RPS26B, Small ribosomal subunit protein eS26B in Saccharomyces cerevisiae

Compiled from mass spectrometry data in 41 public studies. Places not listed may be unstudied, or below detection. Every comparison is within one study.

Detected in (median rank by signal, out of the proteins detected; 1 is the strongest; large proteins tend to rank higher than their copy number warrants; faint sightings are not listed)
cultured cells: no. 540 of 2800 (33 studies, middle half 300 to 1100)
yeast bread (Triticum aestivum with Saccharomyces cerevisiae): no. 490 of 1400 (1 study)

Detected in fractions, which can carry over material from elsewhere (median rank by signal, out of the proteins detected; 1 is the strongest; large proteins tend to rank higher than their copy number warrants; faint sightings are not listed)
cultured cells, nucleus: no. 400 of 3400 (1 study)
cultured cells, chromatin: no. 1000 of 4000 (1 study)

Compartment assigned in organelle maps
ribosome: yeast cells

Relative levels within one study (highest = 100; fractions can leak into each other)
fractions of cultured cells: 100 kDa filter retentate 100

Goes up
Saccharomyces cerevisiae cells | 2 h recovery vs YPE growth, wild type | 1.8x (n=3)
Saccharomyces cerevisiae cells grown on synthetic minimal glucose medium for 24 h | PMR1 deletion vs wild type | 1.6x (n=3)

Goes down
Saccharomyces cerevisiae cells | ethanol vs glucose as carbon source, wild type | 2.3x (n=4)

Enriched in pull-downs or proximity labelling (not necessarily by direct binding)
anti-GFP pull-downs from rapamycin-treated Saccharomyces cerevisiae cells | eGFP-Atg8 pull-down vs untagged control | 2.1x (n=4)